Title: TMOD1, Tropomodulin-1, Homo sapiens (entries 1 to 184 of 369)

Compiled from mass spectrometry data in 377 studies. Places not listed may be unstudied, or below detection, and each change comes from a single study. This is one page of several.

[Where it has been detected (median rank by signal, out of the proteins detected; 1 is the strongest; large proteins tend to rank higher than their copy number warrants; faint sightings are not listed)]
- infected red blood cells (Plasmodium falciparum with Homo sapiens) [#66 of 1900 (1 study)]
- right atrium [#280 of 5200 (2 studies, 220 to 330)]
- heart left ventricle [#250 of 3100 (5 studies, 190 to 340)]
- red blood cells [#110 of 520 (8 studies, middle half 81 to 140)]
- left ventricle [#340 of 5000 (5 studies, 230 to 410)]
- interventricular septum [#390 of 5400 (1 study)]
- iPSC-derived cardiomyocytes [#370 of 4600 (6 studies, 260 to 2300)]
- left atrium [#450 of 5300 (1 study)]
- coronary artery [#200 of 880 (1 study)]
- reticulocytes [#240 of 1200 (1 study)]
- bone marrow reticulocytes [#290 of 1700 (1 study)]
- meningioma [#250 of 1100 (3 studies, 200 to 650)]
- heart [#420 of 2800 (5 studies, 140 to 870)]
- iris [#420 of 2800 (1 study)]
- left ventricle myocardium [#350 of 1800 (2 studies, 130 to 570)]
- H460 cells [#680 of 6500 (1 study)]
- myocardium [#470 of 2800 (1 study)]
- right atrial appendage [#570 of 3900 (1 study)]
- lymph node perfusate [#350 of 1500 (1 study)]
- cardiac organoids [#710 of 5200 (2 studies, 660 to 760)]
- low-grade serous ovarian carcinoma cell lines [#750 of 5500 (1 study)]
- skeletal muscle fibers [#500 of 2200 (7 studies, 260 to 1800)]
- uterosacral ligament [#340 of 870 (1 study)]
- pericytes (Homo sapiens with Severe acute respiratory syndrome coronavirus 2) [#940 of 6500 (1 study)]
- skeletal muscle [#540 of 2100 (16 studies, middle half 470 to 610)]
- type 2 skeletal muscle fibers [#520 of 1900 (1 study)]
- iPSC-derived cardiac cells [#1000 of 6800 (1 study)]
- adrenal medulla [#600 of 2400 (1 study)]
- SK-N-BE(2) cells [#1000 of 6600 (2 studies, 900 to 1100)]
- pericytes (Homo sapiens with Human immunodeficiency virus 1 with Severe acute respiratory syndrome coronavirus 2) [#1000 of 6500 (1 study)]
- MAST109 cells [#1200 of 8700 (1 study)]
- SH-SY5Y cells [#1100 of 7100 (13 studies, middle half 860 to 1500)]
- prefrontal cortex [#1200 of 8500 (1 study)]
- endothelial cells [#430 of 1000 (1 study)]
- stem cell-derived islets [#1000 of 4700 (1 study)]
- synovial membrane [#1300 of 7000 (1 study)]
- Mast97 cells [#1400 of 8700 (1 study)]
- stem cell-derived cardiomyocyte aggregates [#980 of 4000 (1 study)]
- glioblastoma tumor [#880 of 3100 (1 study)]
- KCNR cells [#1500 of 8700 (1 study)]
- type 1 skeletal muscle fibers [#700 of 1900 (1 study)]
- myotubes [#810 of 2500 (1 study)]
- mural thrombus [#670 of 1700 (1 study)]
- pericytes [#1300 of 6500 (1 study)]
- soleus muscle [#1100 of 4700 (2 studies, 650 to 1600)]
- SK-N-BE(2)-C cells [#1100 of 4700 (1 study)]
- thrombus [#700 of 1800 (2 studies, 580 to 820)]
- cardiac microtissue [#990 of 3300 (1 study)]
- blood [#530 of 950 (3 studies, 200 to 1200)]
- motor cortex [#980 of 3000 (1 study)]
- temporal artery [#1200 of 4200 (1 study)]
- breast [#1200 of 4600 (2 studies, 670 to 1800)]
- SK-OV-3 cells [#1000 of 2900 (3 studies, 460 to 1300)]
- premotor cortex [#1100 of 3700 (1 study)]
- neuroblastoma cells [#1200 of 3800 (1 study)]
- NB1 cells [#1800 of 8300 (2 studies, 840 to 2800)]
- trigeminal ganglion [#950 of 2300 (1 study)]
- MRC-5 cells [#1500 of 5900 (1 study)]
- tumor [#1600 of 6200 (1 study)]
- carotid atherosclerotic plaque [#1300 of 4400 (1 study)]
- differentiated SH-SY5Y cells [#740 of 1300 (1 study)]
- SK-N-BE(2) cells (Homo sapiens with Human alphaherpesvirus 3) [#1500 of 5600 (1 study)]
- lung [#1600 of 5800 (5 studies, 860 to 5000)]
- thoracic aorta [#1700 of 6800 (1 study)]
- esophagus [#1200 of 3400 (1 study)]
- MRC-5 cells (Homo sapiens with Simian adenovirus Y25 with Severe acute respiratory syndrome coronavirus 2) [#1600 of 5900 (1 study)]
- mitral valve [#1100 of 3000 (1 study)]
- colon submucosa/wall [#1200 of 3000 (1 study)]
- paraganglioma [#1300 of 3500 (1 study)]
- olfactory bulb [#1100 of 2700 (1 study)]
- urine [#1100 of 2300 (1 study)]
- infrarenal aorta [#1100 of 2300 (1 study)]
- surgical drain fluid [#930 of 1700 (1 study)]
- meninges [#1200 of 2800 (2 studies, 1100 to 1200)]
- glomerulus [#980 of 1900 (3 studies, 820 to 1100)]
- pancreatic neuroendocrine neoplasm [#1900 of 7000 (1 study)]
- anus [#1200 of 2600 (1 study)]
- urinary bladder [#1500 of 4600 (1 study)]
- nasal mucosa [#1400 of 4000 (1 study)]
- sonicate fluid [#1200 of 2700 (1 study)]
- foreskin fibroblasts [#1300 of 3000 (1 study)]
- decidua [#1000 of 1900 (1 study)]
- perirhinal cortex [#1700 of 4900 (1 study)]
- adrenal gland [#1900 of 6300 (3 studies, 750 to 2000)]
- craniopharyngioma [#1500 of 3600 (1 study)]
- muscle-tendon tissue [#1300 of 3000 (1 study)]
- vertebra [#1900 of 5700 (1 study)]
- blood neutrophils [#1400 of 3400 (2 studies, 1300 to 1500)]
- Kasumi-1 cells [#1400 of 3000 (1 study)]
- white matter [#1800 of 5200 (2 studies, 1800 to 1900)]
- occipital artery [#1600 of 4200 (1 study)]
- intervertebral disc [#940 of 1400 (1 study)]
- aortic valve [#1600 of 3800 (1 study)]
- hippocampus [#1700 of 4200 (3 studies, 1600 to 2000)]
- CA1 region of hippocampus [#1900 of 5300 (1 study)]
- KGN cells [#1600 of 3800 (2 studies, 820 to 2400)]
- HCA2 fibroblasts [#1200 of 2000 (1 study)]
- skull [#1700 of 4200 (2 studies, 1300 to 2100)]
- drain fluid [#1000 of 1500 (1 study)]
- frontal cortex [#1700 of 4100 (3 studies, 1100 to 1700)]
- femoral artery [#1600 of 3600 (1 study)]
- pelvis [#2000 of 5400 (1 study)]
- RMG-1 cells [#1400 of 2500 (1 study)]
- cerebral cortex [#2100 of 5500 (4 studies, 1500 to 2700)]
- high-grade glioma [#1900 of 4600 (1 study)]
- iPSC-derived cardioids [#1900 of 4600 (1 study)]
- cerebellum [#1600 of 3300 (3 studies, 1400 to 1900)]
- BE(2)-C cells [#2100 of 5400 (2 studies, 2100 to 2200)]
- articular chondrocytes [#2500 of 7200 (1 study)]
- HaCaT cells [#2300 of 5800 (1 study)]
- entorhinal cortex [#2100 of 4800 (1 study)]
- testis [#2300 of 5700 (1 study)]
- iPSC-derived neurons [#2600 of 7500 (2 studies, 2300 to 3000)]
- dorsolateral prefrontal cortex [#1600 of 2800 (1 study)]
- pancreas [#2300 of 5500 (2 studies, 1600 to 3000)]
- middle temporal gyrus [#1800 of 3200 (1 study)]
- glioblastoma [#2500 of 6400 (3 studies, 890 to 3700)]
- visceral adipose tissue [#1600 of 2500 (1 study)]
- ovary [#1900 of 3600 (2 studies, 920 to 2900)]
- pheochromocytoma cells [#1900 of 3600 (1 study)]
- primary hepatocytes [#2300 of 5400 (2 studies, 2000 to 2700)]
- HaCaT cells (Homo sapiens with Human alphaherpesvirus 1) [#2400 of 5800 (1 study)]
- ovarian tumor [#2900 of 8100 (2 studies, 2800 to 3000)]
- fibroblastic foci [#1700 of 2700 (1 study)]
- endometrium [#2100 of 4000 (1 study)]
- imBMEP-A cells [#1900 of 3500 (1 study)]
- temporal lobe [#2100 of 3800 (1 study)]
- medulla oblongata [#1800 of 2900 (1 study)]
- SK-N-SH cells [#1900 of 3300 (1 study)]
- brainstem [#2100 of 4000 (1 study)]
- sensorimotor cortex [#1900 of 3200 (1 study)]
- occipital cortex [#2100 of 3800 (1 study)]
- temporal cortex [#2400 of 4800 (2 studies, 1900 to 2800)]
- thyroid gland [#2200 of 4100 (2 studies, 1700 to 2700)]
- embryoid bodies [#2400 of 4700 (1 study)]
- leukemic stem/progenitor cells [#3100 of 7800 (1 study)]
- midbrain organoids [#2800 of 6300 (1 study)]
- skull bone marrow [#2300 of 4300 (1 study)]
- SKOV3-IP1 cells [#2800 of 6300 (1 study)]
- K562 cells [#3000 of 7000 (16 studies, middle half 2200 to 3500)]
- SeAx cells [#2100 of 3500 (1 study)]
- hepatocytes [#2600 of 5200 (2 studies, 2200 to 3000)]
- bone marrow plasma cells [#1900 of 2800 (1 study)]
- iPSC-derived astrocytes [#3000 of 6800 (3 studies, 1800 to 4100)]
- MDA-MB-468 cells [#3800 of 11000 (1 study)]
- liver [#2600 of 5100 (11 studies, middle half 2400 to 3100)]
- SK-N-SH cells (Homo sapiens with Japanese encephalitis virus) [#2100 of 3200 (1 study)]
- pancreatic islets [#2500 of 4700 (3 studies, 1600 to 2500)]
- anterior lens capsule [#2700 of 5500 (1 study)]
- brain [#2600 of 5100 (3 studies, 1900 to 2900)]
- BT-20 cells [#3300 of 8100 (1 study)]
- parietal cortex [#2200 of 3700 (1 study)]
- HMy2.C1R cells [#3200 of 7700 (1 study)]
- HFFF-TERT fibroblasts (Homo sapiens with human cytomegalovirus) [#3200 of 7300 (1 study)]
- dentate gyrus [#2600 of 4900 (1 study)]
- mobilized peripheral blood CD34+ cells [#3500 of 8300 (1 study)]
- SK-N-SH cells (Homo sapiens with West Nile virus) [#2200 of 3200 (1 study)]
- fibroblasts (Homo sapiens with Human betaherpesvirus 5) [#3200 of 6900 (1 study)]
- pancreatic tumor [#3600 of 8200 (2 studies, 2700 to 4400)]
- fibroblasts [#3400 of 7000 (2 studies, 2700 to 4000)]
- KURAMOCHI cells [#2900 of 5100 (1 study)]
- pelvis bone marrow [#3000 of 5500 (1 study)]
- TT cells [#3700 of 8100 (1 study)]
- kidney [#3300 of 6400 (1 study)]
- HFFF-TERT fibroblasts (Homo sapiens with Human betaherpesvirus 5) [#3400 of 7000 (2 studies, 2600 to 4200)]
- OVSAHO cells [#2900 of 5000 (1 study)]
- pleura [#3100 of 5500 (1 study)]
- hippocampal graft (Homo sapiens with Mus musculus) [#3600 of 7600 (1 study)]
- aortic smooth muscle cells [#3000 of 5300 (1 study)]
- HEK293T cells [#3500 of 7300 (9 studies, middle half 2900 to 4400)]
- SK-N-SH cells (Homo sapiens with Severe acute respiratory syndrome coronavirus 2) [#2800 of 4600 (1 study)]
- NBL-S cells [#2600 of 3900 (1 study)]
- iPSC-derived endothelial cells [#3400 of 6700 (1 study)]
- medulloblastoma [#3800 of 8200 (1 study)]
- medulloblastoma tumor [#3900 of 8300 (1 study)]
- retinal pigment epithelium [#3600 of 7100 (1 study)]
- vertebra bone marrow [#3200 of 5400 (1 study)]
- HFFF-TERT fibroblasts [#3600 of 6900 (2 studies, 3200 to 3900)]
- dermal lymphatic endothelial cells [#2900 of 4600 (1 study)]
- HFFF-TERT fibroblasts (Homo sapiens with Vaccinia virus) [#3600 of 6900 (2 studies, 3200 to 4000)]
- A-498 cells [#3700 of 7400 (1 study)]
- induced neurons [#3500 of 6500 (2 studies, 1700 to 5300)]
- DAOY cells [#3700 of 7000 (1 study)]
- pancreatic duct-like organoids [#2900 of 4200 (1 study)]